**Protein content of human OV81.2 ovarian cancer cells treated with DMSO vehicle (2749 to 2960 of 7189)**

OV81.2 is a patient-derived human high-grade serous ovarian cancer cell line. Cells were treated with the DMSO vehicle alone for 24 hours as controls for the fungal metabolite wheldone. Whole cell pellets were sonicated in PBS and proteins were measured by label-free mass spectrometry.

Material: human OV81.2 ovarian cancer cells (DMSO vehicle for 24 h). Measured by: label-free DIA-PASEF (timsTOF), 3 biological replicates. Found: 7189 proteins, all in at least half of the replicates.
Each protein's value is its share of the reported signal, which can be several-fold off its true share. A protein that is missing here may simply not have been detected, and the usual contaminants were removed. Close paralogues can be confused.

| rank | gene | name | abundance (ppm) | found in |
| --- | --- | --- | --- | --- |
| 2749 | TRUB1 | Pseudouridylate synthase TRUB1 | 58 | 3/3 |
| 2750 | PIAS4 | E3 SUMO-protein ligase PIAS4 | 58 | 3/3 |
| 2751 | MRPL14 | Large ribosomal subunit protein uL14m | 58 | 3/3 |
| 2752 | ZC3H7B | Zinc finger CCCH domain-containing protein 7B | 57 | 3/3 |
| 2753 | LAMTOR1 | Ragulator complex protein LAMTOR1 | 57 | 3/3 |
| 2754 | SMARCD2 | SWI/SNF-related matrix-associated actin-dependent regulator of chromatin subfamily D member 2 | 57 | 3/3 |
| 2755 | ASMTL | Probable bifunctional dTTP/UTP pyrophosphatase/methyltransferase protein | 57 | 3/3 |
| 2756 | EIF2AK4 | eIF-2-alpha kinase GCN2 | 57 | 3/3 |
| 2757 | PPP2R2D | Serine/threonine-protein phosphatase 2A 55 kDa regulatory subunit B delta isoform | 57 | 3/3 |
| 2758 | GNAI1 | Guanine nucleotide-binding protein G(i) subunit alpha-1 | 57 | 3/3 |
| 2759 | NACC1 | Nucleus accumbens-associated protein 1 | 57 | 3/3 |
| 2760 | C1D | Nuclear nucleic acid-binding protein C1D | 57 | 3/3 |
| 2761 | SKP2 | S-phase kinase-associated protein 2 | 57 | 3/3 |
| 2762 | GBP1 | Guanylate-binding protein 1 | 57 | 3/3 |
| 2763 | SNX17 | Sorting nexin-17 | 57 | 3/3 |
| 2764 | IGF2BP2 | Insulin-like growth factor 2 mRNA-binding protein 2 | 57 | 3/3 |
| 2765 | ATP6V1D | V-type proton ATPase subunit D | 57 | 3/3 |
| 2766 | MRPS11 | Small ribosomal subunit protein uS11m | 57 | 3/3 |
| 2767 | POTEJ | POTE ankyrin domain family member J | 57 | 3/3 |
| 2768 | ANKRD17 | Ankyrin repeat domain-containing protein 17 | 57 | 3/3 |
| 2769 | NUCB1 | Nucleobindin-1 | 57 | 3/3 |
| 2770 | POLE | DNA polymerase epsilon catalytic subunit A | 57 | 3/3 |
| 2771 | NMI | N-myc-interactor | 57 | 3/3 |
| 2772 | AAGAB | Alpha- and gamma-adaptin-binding protein p34 | 57 | 3/3 |
| 2773 | OVCA2 | Esterase OVCA2 | 57 | 3/3 |
| 2774 | FDX1 | Adrenodoxin, mitochondrial | 57 | 3/3 |
| 2775 | MRPL10 | Large ribosomal subunit protein uL10m | 57 | 3/3 |
| 2776 | TEX10 | Testis-expressed protein 10 | 57 | 3/3 |
| 2777 | NSA2 | Ribosome biogenesis protein NSA2 homolog | 57 | 3/3 |
| 2778 | PLP2 | Proteolipid protein 2 | 57 | 3/3 |
| 2779 | RFT1 | Man(5)GlcNAc(2)-PP-dolichol translocation protein RFT1 | 57 | 3/3 |
| 2780 | LAMTOR3 | Ragulator complex protein LAMTOR3 | 56 | 3/3 |
| 2781 | SCAMP2 | Secretory carrier-associated membrane protein 2 | 56 | 3/3 |
| 2782 | DIS3L2 | DIS3-like exonuclease 2 | 56 | 3/3 |
| 2783 | GNL3L | Guanine nucleotide-binding protein-like 3-like protein | 56 | 3/3 |
| 2784 | HEXA | Beta-hexosaminidase subunit alpha | 56 | 3/3 |
| 2785 | TRMU | Mitochondrial tRNA-specific 2-thiouridylase 1 | 56 | 3/3 |
| 2786 | TRIP11 | Thyroid receptor-interacting protein 11 | 56 | 3/3 |
| 2787 | TNNI3 | Troponin I, cardiac muscle | 56 | 3/3 |
| 2788 | PIGK | GPI-anchor transamidase | 56 | 3/3 |
| 2789 | WDHD1 | WD repeat and HMG-box DNA-binding protein 1 | 56 | 3/3 |
| 2790 | RAB22A | Ras-related protein Rab-22A | 56 | 3/3 |
| 2791 | HIF1AN | Hypoxia-inducible factor 1-alpha inhibitor | 56 | 3/3 |
| 2792 | RHEB | GTP-binding protein Rheb | 56 | 3/3 |
| 2793 | SEC24D | Protein transport protein Sec24D | 56 | 3/3 |
| 2794 | PTK7 | Inactive tyrosine-protein kinase 7 | 56 | 3/3 |
| 2795 | PPAN | Suppressor of SWI4 1 homolog | 56 | 3/3 |
| 2796 | RPIA | Ribose-5-phosphate isomerase | 56 | 3/3 |
| 2797 | CDC23 | Cell division cycle protein 23 homolog | 56 | 3/3 |
| 2798 | WASHC5 | WASH complex subunit 5 | 56 | 3/3 |
| 2799 | MTR | Methionine synthase | 56 | 3/3 |
| 2800 | PKN2 | Serine/threonine-protein kinase N2 | 56 | 3/3 |
| 2801 | ATG16L1 | Autophagy-related protein 16-1 | 56 | 3/3 |
| 2802 | TAX1BP1 | Tax1-binding protein 1 | 56 | 3/3 |
| 2803 | TRMT1 | tRNA (guanine(26)-N(2))-dimethyltransferase | 56 | 3/3 |
| 2804 | HPD | 4-hydroxyphenylpyruvate dioxygenase | 56 | 3/3 |
| 2805 | BAZ2A | Bromodomain adjacent to zinc finger domain protein 2A | 56 | 3/3 |
| 2806 | ANKRD28 | Serine/threonine-protein phosphatase 6 regulatory ankyrin repeat subunit A | 56 | 3/3 |
| 2807 | NT5C3B | 7-methylguanosine phosphate-specific 5'-nucleotidase | 56 | 3/3 |
| 2808 | FOXM1 | Forkhead box protein M1 | 56 | 3/3 |
| 2809 | ERI1 | 3'-5' exoribonuclease 1 | 56 | 3/3 |
| 2810 | JAGN1 | Protein jagunal homolog 1 | 56 | 3/3 |
| 2811 | IFIT5 | Interferon-induced protein with tetratricopeptide repeats 5 | 56 | 3/3 |
| 2812 | RAB3GAP1 | Rab3 GTPase-activating protein catalytic subunit | 56 | 3/3 |
| 2813 | GRWD1 | Glutamate-rich WD repeat-containing protein 1 | 56 | 3/3 |
| 2814 | SMARCD1 | SWI/SNF-related matrix-associated actin-dependent regulator of chromatin subfamily D member 1 | 56 | 3/3 |
| 2815 | DAXX | Death domain-associated protein 6 | 56 | 3/3 |
| 2816 | LRRC40 | Leucine-rich repeat-containing protein 40 | 56 | 3/3 |
| 2817 | ACOX1 | Peroxisomal acyl-coenzyme A oxidase 1 | 56 | 3/3 |
| 2818 | NIPSNAP3A | Protein NipSnap homolog 3A | 56 | 3/3 |
| 2819 | ANKFY1 | Rabankyrin-5 | 56 | 3/3 |
| 2820 | FNTA | Protein farnesyltransferase/geranylgeranyltransferase type-1 subunit alpha | 56 | 3/3 |
| 2821 | GTF3C5 | General transcription factor 3C polypeptide 5 | 56 | 3/3 |
| 2822 | SCAF11 | Protein SCAF11 | 56 | 3/3 |
| 2823 | GLIPR2 | Golgi-associated plant pathogenesis-related protein 1 | 56 | 3/3 |
| 2824 | NELFA | Negative elongation factor A | 56 | 3/3 |
| 2825 | DHX40 | Probable ATP-dependent RNA helicase DHX40 | 55 | 3/3 |
| 2826 | SPRYD4 | SPRY domain-containing protein 4 | 55 | 3/3 |
| 2827 | HLTF | Helicase-like transcription factor | 55 | 3/3 |
| 2828 | VTI1A | Vesicle transport through interaction with t-SNAREs homolog 1A | 55 | 3/3 |
| 2829 | PAWR | PRKC apoptosis WT1 regulator protein | 55 | 3/3 |
| 2830 | NHEJ1 | Non-homologous end-joining factor 1 | 55 | 3/3 |
| 2831 | PPP2R5E | Serine/threonine-protein phosphatase 2A 56 kDa regulatory subunit epsilon isoform | 55 | 3/3 |
| 2832 | EXOC5 | Exocyst complex component 5 | 55 | 3/3 |
| 2833 | CISD1 | CDGSH iron-sulfur domain-containing protein 1 | 55 | 3/3 |
| 2834 | CPT1A | Carnitine O-palmitoyltransferase 1, liver isoform | 55 | 3/3 |
| 2835 | MSTO1 | Protein misato homolog 1 | 55 | 3/3 |
| 2836 | FASTKD3 | FAST kinase domain-containing protein 3, mitochondrial | 55 | 3/3 |
| 2837 | SDAD1 | Protein SDA1 homolog | 55 | 3/3 |
| 2838 | NIBAN2 | Protein Niban 2 | 55 | 3/3 |
| 2839 | GNA11 | Guanine nucleotide-binding protein subunit alpha-11 | 55 | 3/3 |
| 2840 | RNF40 | E3 ubiquitin-protein ligase BRE1B | 55 | 3/3 |
| 2841 | PGGT1B | Geranylgeranyl transferase type-1 subunit beta | 55 | 3/3 |
| 2842 | SORBS3 | Vinexin | 55 | 3/3 |
| 2843 | STRBP | Spermatid perinuclear RNA-binding protein | 55 | 3/3 |
| 2844 | TXNRD2 | Thioredoxin reductase 2, mitochondrial | 55 | 3/3 |
| 2845 | TOE1 | Target of EGR1 protein 1 | 55 | 3/3 |
| 2846 | TP53RK | EKC/KEOPS complex subunit TP53RK | 55 | 3/3 |
| 2847 | OGA | Protein O-GlcNAcase | 55 | 3/3 |
| 2848 | BOLA1 | BolA-like protein 1 | 55 | 3/3 |
| 2849 | PGM3 | Phosphoacetylglucosamine mutase | 55 | 3/3 |
| 2850 | ITSN2 | Intersectin-2 | 55 | 3/3 |
| 2851 | NDUFA11 | NADH dehydrogenase [ubiquinone] 1 alpha subcomplex subunit 11 | 55 | 3/3 |
| 2852 | PHC3 | Polyhomeotic-like protein 3 | 55 | 3/3 |
| 2853 | RMDN1 | Regulator of microtubule dynamics protein 1 | 55 | 3/3 |
| 2854 | GLB1 | Beta-galactosidase | 55 | 3/3 |
| 2855 | NUDT3 | Diphosphoinositol polyphosphate phosphohydrolase 1 | 55 | 3/3 |
| 2856 | PTRHD1 | Putative peptidyl-tRNA hydrolase PTRHD1 | 55 | 3/3 |
| 2857 | CARS2 | Probable cysteine--tRNA ligase, mitochondrial | 55 | 3/3 |
| 2858 | YES1 | Tyrosine-protein kinase Yes | 55 | 3/3 |
| 2859 | AGPAT5 | 1-acyl-sn-glycerol-3-phosphate acyltransferase epsilon | 55 | 3/3 |
| 2860 | PRKAR2A | cAMP-dependent protein kinase type II-alpha regulatory subunit | 54 | 3/3 |
| 2861 | GOLIM4 | Golgi integral membrane protein 4 | 54 | 3/3 |
| 2862 | CSTF2 | Cleavage stimulation factor subunit 2 | 54 | 3/3 |
| 2863 | HNRNPH2 | Heterogeneous nuclear ribonucleoprotein H2 | 54 | 3/3 |
| 2864 | NUBP1 | Cytosolic Fe-S cluster assembly factor NUBP1 | 54 | 3/3 |
| 2865 | PSME4 | Proteasome activator complex subunit 4 | 54 | 3/3 |
| 2866 | TMED5 | Transmembrane emp24 domain-containing protein 5 | 54 | 3/3 |
| 2867 | MINPP1 | Multiple inositol polyphosphate phosphatase 1 | 54 | 3/3 |
| 2868 | LYRM7 | Complex III assembly factor LYRM7 | 54 | 3/3 |
| 2869 | CLCN7 | H(+)/Cl(-) exchange transporter 7 | 54 | 3/3 |
| 2870 | CDK9 | Cyclin-dependent kinase 9 | 54 | 3/3 |
| 2871 | POP4 | Ribonuclease P protein subunit p29 | 54 | 3/3 |
| 2872 | SDF2 | Stromal cell-derived factor 2 | 54 | 3/3 |
| 2873 | PKN1 | Serine/threonine-protein kinase N1 | 54 | 3/3 |
| 2874 | KNTC1 | Kinetochore-associated protein 1 | 54 | 3/3 |
| 2875 | TMED4 | Transmembrane emp24 domain-containing protein 4 | 54 | 3/3 |
| 2876 | ORC5 | Origin recognition complex subunit 5 | 54 | 3/3 |
| 2877 | GOLGA2 | Golgin subfamily A member 2 | 54 | 3/3 |
| 2878 | SHC1 | SHC-transforming protein 1 | 54 | 3/3 |
| 2879 | PEA15 | Astrocytic phosphoprotein PEA-15 | 54 | 3/3 |
| 2880 | JMJD1C | Probable JmjC domain-containing histone demethylation protein 2C | 54 | 3/3 |
| 2881 | SMS | Spermine synthase | 54 | 3/3 |
| 2882 | HMGA1 | High mobility group protein HMG-I/HMG-Y | 54 | 3/3 |
| 2883 | CHAF1B | Chromatin assembly factor 1 subunit B | 54 | 3/3 |
| 2884 | JMJD6 | Bifunctional arginine demethylase and lysyl-hydroxylase JMJD6 | 54 | 3/3 |
| 2885 | UBR3 | E3 ubiquitin-protein ligase UBR3 | 54 | 3/3 |
| 2886 | PPP1R18 | Phostensin | 54 | 3/3 |
| 2887 | CFAP20 | Cilia- and flagella-associated protein 20 | 54 | 3/3 |
| 2888 | R3HCC1L | Coiled-coil domain-containing protein R3HCC1L | 54 | 3/3 |
| 2889 | NEK7 | Serine/threonine-protein kinase Nek7 | 54 | 3/3 |
| 2890 | PHAX | Phosphorylated adapter RNA export protein | 54 | 3/3 |
| 2891 | OIP5 | Protein Mis18-beta | 54 | 3/3 |
| 2892 | CORO7 | Coronin-7 | 54 | 3/3 |
| 2893 | TM9SF4 | Transmembrane 9 superfamily member 4 | 54 | 3/3 |
| 2894 | GOSR2 | Golgi SNAP receptor complex member 2 | 54 | 3/3 |
| 2895 | SDHC | Succinate dehydrogenase cytochrome b560 subunit, mitochondrial | 54 | 3/3 |
| 2896 | HBS1L | HBS1-like protein | 54 | 3/3 |
| 2897 | CDK2 | Cyclin-dependent kinase 2 | 54 | 3/3 |
| 2898 | TDRKH | Tudor and KH domain-containing protein | 54 | 3/3 |
| 2899 | CHURC1 | Protein Churchill | 53 | 3/3 |
| 2900 | MTIF2 | Translation initiation factor IF-2, mitochondrial | 53 | 3/3 |
| 2901 | DENND10 | DENN domain-containing protein 10 | 53 | 3/3 |
| 2902 | CHMP5 | Charged multivesicular body protein 5 | 53 | 3/3 |
| 2903 | CIP2A | Protein CIP2A | 53 | 3/3 |
| 2904 | ATP6V1C1 | V-type proton ATPase subunit C 1 | 53 | 3/3 |
| 2905 | FMNL2 | Formin-like protein 2 | 53 | 3/3 |
| 2906 | SPAG5 | Sperm-associated antigen 5 | 53 | 3/3 |
| 2907 | TOR3A | Torsin-3A | 53 | 3/3 |
| 2908 | YLPM1 | YLP motif-containing protein 1 | 53 | 3/3 |
| 2909 | SCO2 | Protein SCO2 homolog, mitochondrial | 53 | 3/3 |
| 2910 | TKFC | Triokinase/FMN cyclase | 53 | 3/3 |
| 2911 | PTPN23 | Tyrosine-protein phosphatase non-receptor type 23 | 53 | 3/3 |
| 2912 | DUSP3 | Dual specificity protein phosphatase 3 | 53 | 3/3 |
| 2913 | ATP1A2 | Sodium/potassium-transporting ATPase subunit alpha-2 | 53 | 3/3 |
| 2914 | MCU | Calcium uniporter protein, mitochondrial | 53 | 3/3 |
| 2915 | ANKRD52 | Serine/threonine-protein phosphatase 6 regulatory ankyrin repeat subunit C | 53 | 3/3 |
| 2916 | MTOR | Serine/threonine-protein kinase mTOR | 53 | 3/3 |
| 2917 | COPG2 | Coatomer subunit gamma-2 | 53 | 3/3 |
| 2918 | MEPCE | 7SK snRNA methylphosphate capping enzyme | 53 | 3/3 |
| 2919 | TVP23B | Golgi apparatus membrane protein TVP23 homolog B | 53 | 3/3 |
| 2920 | CCDC9 | Coiled-coil domain-containing protein 9 | 53 | 3/3 |
| 2921 | COG1 | Conserved oligomeric Golgi complex subunit 1 | 53 | 3/3 |
| 2922 | UTP11 | Probable U3 small nucleolar RNA-associated protein 11 | 53 | 3/3 |
| 2923 | DHX57 | Putative ATP-dependent RNA helicase DHX57 | 53 | 3/3 |
| 2924 | RMDN3 | Regulator of microtubule dynamics protein 3 | 53 | 3/3 |
| 2925 | CIT | Citron Rho-interacting kinase | 53 | 3/3 |
| 2926 | STAMBPL1 | AMSH-like protease | 53 | 3/3 |
| 2927 | PMVK | Phosphomevalonate kinase | 53 | 3/3 |
| 2928 | TONSL | Tonsoku-like protein | 53 | 3/3 |
| 2929 | LAMA5 | Laminin subunit alpha-5 | 53 | 3/3 |
| 2930 | DDAH2 | Putative hydrolase DDAH2 | 53 | 3/3 |
| 2931 | SMIM12 | Small integral membrane protein 12 | 52 | 3/3 |
| 2932 | PRMT7 | Protein arginine N-methyltransferase 7 | 52 | 3/3 |
| 2933 | ECD | Protein ecdysoneless homolog | 52 | 3/3 |
| 2934 | ATAD2 | ATPase family AAA domain-containing protein 2 | 52 | 3/3 |
| 2935 | GPX7 | Glutathione peroxidase 7 | 52 | 2/3 |
| 2936 | MRPL48 | Large ribosomal subunit protein mL48 | 52 | 3/3 |
| 2937 | METTL3 | N(6)-adenosine-methyltransferase catalytic subunit METTL3 | 52 | 3/3 |
| 2938 | OSTF1 | Osteoclast-stimulating factor 1 | 52 | 3/3 |
| 2939 | VRK2 | Serine/threonine-protein kinase VRK2 | 52 | 3/3 |
| 2940 | DHPS | Deoxyhypusine synthase | 52 | 3/3 |
| 2941 | RINT1 | RAD50-interacting protein 1 | 52 | 3/3 |
| 2942 | APOO | MICOS complex subunit MIC26 | 52 | 3/3 |
| 2943 | RAB23 | Ras-related protein Rab-23 | 52 | 3/3 |
| 2944 | ADA | Adenosine deaminase | 52 | 3/3 |
| 2945 | MTA1 | Metastasis-associated protein MTA1 | 52 | 3/3 |
| 2946 | UBL5 | Ubiquitin-like protein 5 | 52 | 3/3 |
| 2947 | PRC1 | Protein regulator of cytokinesis 1 | 52 | 3/3 |
| 2948 | MAP2K4 | Dual specificity mitogen-activated protein kinase kinase 4 | 52 | 3/3 |
| 2949 | MAK16 | Protein MAK16 homolog | 52 | 3/3 |
| 2950 | MIER1 | Mesoderm induction early response protein 1 | 52 | 3/3 |
| 2951 | SEC24B | Protein transport protein Sec24B | 52 | 3/3 |
| 2952 | PRIM2 | DNA primase large subunit | 52 | 3/3 |
| 2953 | UPF2 | Regulator of nonsense transcripts 2 | 52 | 3/3 |
| 2954 | MED28 | Mediator of RNA polymerase II transcription subunit 28 | 52 | 3/3 |
| 2955 | KIF23 | Kinesin-like protein KIF23 | 52 | 3/3 |
| 2956 | PCID2 | PCI domain-containing protein 2 | 51 | 3/3 |
| 2957 | PLIN2 | Perilipin-2 | 51 | 3/3 |
| 2958 | LSM14A | Protein LSM14 homolog A | 51 | 3/3 |
| 2959 | PAGR1 | PAXIP1-associated glutamate-rich protein 1 | 51 | 3/3 |
| 2960 | BDP1 | Transcription factor TFIIIB component B'' homolog | 51 | 3/3 |